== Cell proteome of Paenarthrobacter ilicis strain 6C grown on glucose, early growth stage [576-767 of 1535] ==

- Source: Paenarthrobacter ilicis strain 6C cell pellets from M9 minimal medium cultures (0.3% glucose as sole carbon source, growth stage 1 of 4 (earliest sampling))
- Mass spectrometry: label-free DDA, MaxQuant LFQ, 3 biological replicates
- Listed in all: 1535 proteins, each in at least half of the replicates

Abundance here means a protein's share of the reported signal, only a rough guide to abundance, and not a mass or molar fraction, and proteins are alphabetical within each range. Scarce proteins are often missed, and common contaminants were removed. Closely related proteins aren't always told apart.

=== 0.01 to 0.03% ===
- argB – acetylglutamate kinase
- aroA – 3-phosphoshikimate 1-carboxyvinyltransferase
- aroQ – type II 3-dehydroquinate dehydratase
- aspA – aspartate ammonia-lyase
- chromosome_prot_GMCHHGAN_000008_8[locus_ – DUF3566 domain-containing protein
- chromosome_prot_GMCHHGAN_000026_24[locus – aminodeoxychorismate/anthranilate synthase component II
- chromosome_prot_GMCHHGAN_000037_34[locus – VOC family protein
- chromosome_prot_GMCHHGAN_000081_78[locus – SDR family NAD(P)-dependent oxidoreductase
- chromosome_prot_GMCHHGAN_000131_122[locu – alpha/beta hydrolase
- chromosome_prot_GMCHHGAN_000166_157[locu – hypothetical protein
- chromosome_prot_GMCHHGAN_000195_185[locu – cyclase family protein
- chromosome_prot_GMCHHGAN_000232_222[locu – GNAT family N-acetyltransferase
- chromosome_prot_GMCHHGAN_000337_327[locu – TetR/AcrR family transcriptional regulator
- chromosome_prot_GMCHHGAN_000338_328[locu – MTH1187 family thiamine-binding protein
- chromosome_prot_GMCHHGAN_000371_361[locu – universal stress protein
- chromosome_prot_GMCHHGAN_000397_384[locu – hypothetical protein
- chromosome_prot_GMCHHGAN_000398_385[locu – Asp23/Gls24 family envelope stress response protein
- chromosome_prot_GMCHHGAN_000404_391[locu – multiprotein-bridging factor 1 family protein
- chromosome_prot_GMCHHGAN_000437_424[locu – CoA-acylating methylmalonate-semialdehyde dehydrogenase
- chromosome_prot_GMCHHGAN_000454_441[locu – PadR family transcriptional regulator
- chromosome_prot_GMCHHGAN_000480_467[locu – hypothetical protein
- chromosome_prot_GMCHHGAN_000571_556[locu – glutathione peroxidase
- chromosome_prot_GMCHHGAN_000575_560[locu – type II toxin-antitoxin system VapB family antitoxin
- chromosome_prot_GMCHHGAN_000601_586[locu – Gfo/Idh/MocA family protein
- chromosome_prot_GMCHHGAN_000672_656[locu – glyoxalase superfamily protein
- chromosome_prot_GMCHHGAN_000679_663[locu – winged helix-turn-helix domain-containing protein
- chromosome_prot_GMCHHGAN_000684_668[locu – TetR/AcrR family transcriptional regulator
- chromosome_prot_GMCHHGAN_000706_688[locu – ExeM/NucH family extracellular endonuclease
- chromosome_prot_GMCHHGAN_000726_706[locu – PLP-dependent aspartate aminotransferase family protein
- chromosome_prot_GMCHHGAN_000746_726[locu – alpha-1,4-glucan--maltose-1-phosphate maltosyltransferase
- chromosome_prot_GMCHHGAN_000752_729[locu – SRPBCC domain-containing protein
- chromosome_prot_GMCHHGAN_000771_748[locu – DsbA family protein
- chromosome_prot_GMCHHGAN_000889_865[locu – alpha-mannosidase
- chromosome_prot_GMCHHGAN_000904_879[locu – inositol monophosphatase
- chromosome_prot_GMCHHGAN_000918_893[locu – Gfo/Idh/MocA family oxidoreductase
- chromosome_prot_GMCHHGAN_000919_894[locu – sugar phosphate isomerase/epimerase family protein
- chromosome_prot_GMCHHGAN_000964_939[locu – SDR family NAD(P)-dependent oxidoreductase
- chromosome_prot_GMCHHGAN_000972_947[locu – adenosine deaminase
- chromosome_prot_GMCHHGAN_000973_948[locu – glycosidase
- chromosome_prot_GMCHHGAN_001014_989[locu – hypothetical protein
- chromosome_prot_GMCHHGAN_001075_1050[loc – thymidine phosphorylase
- chromosome_prot_GMCHHGAN_001082_1057[loc – DUF501 domain-containing protein
- chromosome_prot_GMCHHGAN_001144_1118[loc – TatD family hydrolase
- chromosome_prot_GMCHHGAN_001212_1185[loc – Ig-like domain-containing protein
- chromosome_prot_GMCHHGAN_001214_1187[loc – AAA family ATPase
- chromosome_prot_GMCHHGAN_001268_1241[loc – GNAT family N-acetyltransferase
- chromosome_prot_GMCHHGAN_001321_1291[loc – CoA ester lyase
- chromosome_prot_GMCHHGAN_001353_1323[loc – bifunctional riboflavin kinase/FAD synthetase
- chromosome_prot_GMCHHGAN_001364_1334[loc – MogA/MoaB family molybdenum cofactor biosynthesis protein
- chromosome_prot_GMCHHGAN_001365_1335[loc – molybdenum cofactor biosynthesis protein MoaE
- chromosome_prot_GMCHHGAN_001403_1373[loc – (deoxy)nucleoside triphosphate pyrophosphohydrolase
- chromosome_prot_GMCHHGAN_001419_1389[loc – acetylornithine transaminase
- chromosome_prot_GMCHHGAN_001427_1397[loc – ATP-binding domain-containing protein
- chromosome_prot_GMCHHGAN_001434_1401[loc – HAD-IIA family hydrolase
- chromosome_prot_GMCHHGAN_001440_1407[loc – NUDIX domain-containing protein
- chromosome_prot_GMCHHGAN_001451_1418[loc – ParA family protein
- chromosome_prot_GMCHHGAN_001460_1426[loc – MarR family winged helix-turn-helix transcriptional regulator
- chromosome_prot_GMCHHGAN_001480_1446[loc – hypothetical protein
- chromosome_prot_GMCHHGAN_001488_1454[loc – UDP-N-acetylmuramoyl-L-alanyl-D-glutamate--2,6-diaminopimelate ligase
- chromosome_prot_GMCHHGAN_001518_1484[loc – hypothetical protein
- chromosome_prot_GMCHHGAN_001561_1526[loc – helix-turn-helix domain-containing protein
- chromosome_prot_GMCHHGAN_001567_1532[loc – DUF4191 domain-containing protein
- chromosome_prot_GMCHHGAN_001572_1537[loc – S41 family peptidase
- chromosome_prot_GMCHHGAN_001594_1559[loc – DUF5998 family protein
- chromosome_prot_GMCHHGAN_001645_1603[loc – riboflavin synthase
- chromosome_prot_GMCHHGAN_001685_1642[loc – substrate-binding domain-containing protein
- chromosome_prot_GMCHHGAN_001689_1646[loc – NAD(P)-dependent alcohol dehydrogenase
- chromosome_prot_GMCHHGAN_001691_1648[loc – zinc-binding dehydrogenase
- chromosome_prot_GMCHHGAN_001786_1743[loc – hypothetical protein
- chromosome_prot_GMCHHGAN_001838_1795[loc – N-acetyltransferase family protein
- chromosome_prot_GMCHHGAN_001857_1814[loc – glucose-6-phosphate dehydrogenase assembly protein OpcA
- chromosome_prot_GMCHHGAN_001869_1826[loc – helix-turn-helix transcriptional regulator
- chromosome_prot_GMCHHGAN_001885_1842[loc – beta-ketoacyl-ACP reductase
- chromosome_prot_GMCHHGAN_001888_1845[loc – hypothetical protein
- chromosome_prot_GMCHHGAN_001897_1854[loc – circularly permuted type 2 ATP-grasp protein
- chromosome_prot_GMCHHGAN_001905_1862[loc – acetyl-CoA C-acetyltransferase
- chromosome_prot_GMCHHGAN_001934_1890[loc – tRNA (adenine-N1)-methyltransferase
- chromosome_prot_GMCHHGAN_001949_1905[loc – polyprenol monophosphomannose synthase
- chromosome_prot_GMCHHGAN_001951_1907[loc – SPFH domain-containing protein
- chromosome_prot_GMCHHGAN_001977_1933[loc – dipeptidase
- chromosome_prot_GMCHHGAN_001987_1943[loc – LCP family protein
- chromosome_prot_GMCHHGAN_001991_1947[loc – PhoH family protein
- chromosome_prot_GMCHHGAN_001993_1949[loc – 16S rRNA (uracil(1498)-N(3))-methyltransferase
- chromosome_prot_GMCHHGAN_002025_1981[loc – aspartate carbamoyltransferase catalytic subunit
- chromosome_prot_GMCHHGAN_002098_2052[loc – hypothetical protein
- chromosome_prot_GMCHHGAN_002101_2055[loc – glutamate-5-semialdehyde dehydrogenase
- chromosome_prot_GMCHHGAN_002114_2068[loc – SDR family oxidoreductase
- chromosome_prot_GMCHHGAN_002133_2085[loc – acyl-CoA thioesterase
- chromosome_prot_GMCHHGAN_002150_2099[loc – Nif3-like dinuclear metal center hexameric protein
- chromosome_prot_GMCHHGAN_002207_2155[loc – YceD family protein
- chromosome_prot_GMCHHGAN_002275_2218[loc – alpha/beta fold hydrolase
- chromosome_prot_GMCHHGAN_002302_2245[loc – isochorismatase family protein
- chromosome_prot_GMCHHGAN_002352_2294[loc – M4 family metallopeptidase
- chromosome_prot_GMCHHGAN_002362_2304[loc – Fur family transcriptional regulator
- chromosome_prot_GMCHHGAN_002371_2313[loc – sigma-70 family RNA polymerase sigma factor
- chromosome_prot_GMCHHGAN_002399_2340[loc – glycosyltransferase family 2 protein
- chromosome_prot_GMCHHGAN_002451_2392[loc – PIG-L deacetylase family protein
- chromosome_prot_GMCHHGAN_002460_2399[loc – UPF0182 family protein
- chromosome_prot_GMCHHGAN_002514_2453[loc – thiazole synthase
- chromosome_prot_GMCHHGAN_002519_2458[loc – DEAD/DEAH box helicase
- chromosome_prot_GMCHHGAN_002557_2496[loc – DUF3090 domain-containing protein
- chromosome_prot_GMCHHGAN_002568_2507[loc – exodeoxyribonuclease VII small subunit
- chromosome_prot_GMCHHGAN_002569_2508[loc – polyphosphate kinase 2 family protein
- chromosome_prot_GMCHHGAN_002578_2517[loc – pirin family protein
- chromosome_prot_GMCHHGAN_002608_2546[loc – PTS sugar transporter subunit IIA
- chromosome_prot_GMCHHGAN_002622_2560[loc – shikimate 5-dehydrogenase
- chromosome_prot_GMCHHGAN_002642_2580[loc – holo-ACP synthase
- chromosome_prot_GMCHHGAN_002716_2653[loc – FABP family protein
- chromosome_prot_GMCHHGAN_002831_2764[loc – phosphoadenylyl-sulfate reductase
- chromosome_prot_GMCHHGAN_002833_2766[loc – sirohydrochlorin chelatase
- chromosome_prot_GMCHHGAN_002835_2768[loc – hypothetical protein
- chromosome_prot_GMCHHGAN_002837_2770[loc – polyprenyl synthetase family protein
- chromosome_prot_GMCHHGAN_002843_2776[loc – amino acid ABC transporter ATP-binding protein
- chromosome_prot_GMCHHGAN_002883_2816[loc – LCP family protein
- chromosome_prot_GMCHHGAN_002896_2829[loc – hypothetical protein
- chromosome_prot_GMCHHGAN_002933_2866[loc – 1,4-dihydroxy-2-naphthoyl-CoA synthase
- chromosome_prot_GMCHHGAN_002947_2880[loc – glutaredoxin family protein
- chromosome_prot_GMCHHGAN_002953_2886[loc – acetylxylan esterase
- chromosome_prot_GMCHHGAN_003028_2960[loc – phosphoribosylaminoimidazolesuccinocarboxamide synthase
- chromosome_prot_GMCHHGAN_003049_2981[loc – IclR family transcriptional regulator
- chromosome_prot_GMCHHGAN_003052_2984[loc – aldolase
- chromosome_prot_GMCHHGAN_003132_3064[loc – LacI family DNA-binding transcriptional regulator
- chromosome_prot_GMCHHGAN_003147_3079[loc – STAS domain-containing protein
- chromosome_prot_GMCHHGAN_003223_3155[loc – DnaJ C-terminal domain-containing protein
- chromosome_prot_GMCHHGAN_003237_3169[loc – zinc-dependent alcohol dehydrogenase family protein
- chromosome_prot_GMCHHGAN_003249_3181[loc – YciI family protein
- chromosome_prot_GMCHHGAN_003274_3206[loc – aminodeoxychorismate lyase
- chromosome_prot_GMCHHGAN_003276_3208[loc – carboxymuconolactone decarboxylase family protein
- chromosome_prot_GMCHHGAN_003302_3234[loc – cation:proton antiporter regulatory subunit
- chromosome_prot_GMCHHGAN_003348_3279[loc – FG-GAP repeat domain-containing protein
- chromosome_prot_GMCHHGAN_003380_3305[loc – YciI family protein
- chromosome_prot_GMCHHGAN_003404_3329[loc – asparaginase
- chromosome_prot_GMCHHGAN_003417_3342[loc – phosphohydrolase
- chromosome_prot_GMCHHGAN_003482_3407[loc – NAD(P)H-dependent oxidoreductase
- chromosome_prot_GMCHHGAN_003494_3419[loc – histidinol-phosphate transaminase
- chromosome_prot_GMCHHGAN_003499_3424[loc – histidine phosphatase family protein
- chromosome_prot_GMCHHGAN_003522_3447[loc – hypothetical protein
- chromosome_prot_GMCHHGAN_003596_3521[loc – 3-oxoacid CoA-transferase subunit B
- chromosome_prot_GMCHHGAN_003597_3522[loc – 3-oxoacid CoA-transferase subunit A
- chromosome_prot_GMCHHGAN_003598_3523[loc – acetyl-CoA C-acyltransferase
- chromosome_prot_GMCHHGAN_003605_3530[loc – shikimate dehydrogenase
- chromosome_prot_GMCHHGAN_003611_3536[loc – WD40/YVTN/BNR-like repeat-containing protein
- chromosome_prot_GMCHHGAN_003702_3627[loc – PhzF family phenazine biosynthesis protein
- chromosome_prot_GMCHHGAN_003733_3657[loc – penicillin-binding transpeptidase domain-containing protein
- clpB – ATP-dependent chaperone ClpB
- dapB – 4-hydroxy-tetrahydrodipicolinate reductase
- dapF – diaminopimelate epimerase
- dnaJ – molecular chaperone DnaJ
- gabT – 4-aminobutyrate--2-oxoglutarate transaminase
- gcvT – glycine cleavage system aminomethyltransferase GcvT
- gyrB – DNA topoisomerase (ATP-hydrolyzing) subunit B
- hemL – glutamate-1-semialdehyde 2,1-aminomutase
- hisN – histidinol-phosphatase
- idi – isopentenyl-diphosphate Delta-isomerase
- ilvD – dihydroxy-acid dehydratase
- iolB – 5-deoxy-glucuronate isomerase
- kynU – kynureninase
- leuA – 2-isopropylmalate synthase
- leuS – leucine--tRNA ligase
- lipA – lipoyl synthase
- lipB – lipoyl(octanoyl) transferase LipB
- lysA – diaminopimelate decarboxylase
- lysS – lysine--tRNA ligase
- mca – mycothiol conjugate amidase Mca
- metG – methionine--tRNA ligase
- msrB – peptide-methionine (R)-S-oxide reductase MsrB
- murA – UDP-N-acetylglucosamine 1-carboxyvinyltransferase
- orn – oligoribonuclease
- panB – 3-methyl-2-oxobutanoate hydroxymethyltransferase
- pcaG – protocatechuate 3,4-dioxygenase subunit alpha
- pdxT – pyridoxal 5-phosphate synthase glutaminase subunit PdxT
- pheS – phenylalanine--tRNA ligase subunit alpha
- pheT – phenylalanine--tRNA ligase subunit beta
- pPANIL_6C_prot_GMCHHGAN_003802_3726[locu – thioredoxin family protein
- ppc – phosphoenolpyruvate carboxylase
- prfB – peptide chain release factor 2
- prpB – methylisocitrate lyase
- purF – amidophosphoribosyltransferase
- purN – phosphoribosylglycinamide formyltransferase
- pyrH – UMP kinase
- pyrR – bifunctional pyr operon transcriptional regulator/uracil phosphoribosyltransferase PyrR
- ribA – GTP cyclohydrolase II
- ribB – 3,4-dihydroxy-2-butanone-4-phosphate synthase
- rnc – ribonuclease III
- rpmI – 50S ribosomal protein L35
- rsmG – 16S rRNA (guanine(527)-N(7))-methyltransferase RsmG
- secD – protein translocase subunit SecD
- serB – phosphoserine phosphatase SerB
- treY – malto-oligosyltrehalose synthase
- tyrS – tyrosine--tRNA ligase
- ybeY – rRNA maturation RNase YbeY
- zwf – glucose-6-phosphate dehydrogenase